# Bacillus subtilis murF (UDP-N-acetylmuramoyl-tripeptide--D-alanyl-D-alanine ligase)

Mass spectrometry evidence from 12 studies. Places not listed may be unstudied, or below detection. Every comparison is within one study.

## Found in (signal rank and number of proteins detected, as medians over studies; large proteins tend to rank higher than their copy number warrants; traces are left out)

spores and germinating cells; no. 300 of 1500 (1 study)
cultured cells; no. 360 of 1700 (8 studies, middle half 300 to 510)
pellicle biofilm; no. 490 of 2500 (1 study)
spores; no. 660 of 1500 (2 studies, 610 to 720)

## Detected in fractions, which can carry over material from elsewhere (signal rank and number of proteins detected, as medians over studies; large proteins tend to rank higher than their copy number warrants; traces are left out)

cultured cells, soluble fraction; no. 250 of 1700 (1 study)

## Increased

ymcA deletion vs wild type, late exponential phase, in Bacillus subtilis 168 cells grown in LB: 1.6-fold (n=4)
20 h vs 8 h of biofilm growth, in pellicle biofilm of Bacillus subtilis NCIB 3610: 2-fold (n=3)
32 h vs 8 h of biofilm growth, in pellicle biofilm of Bacillus subtilis NCIB 3610: 2.2-fold (n=3)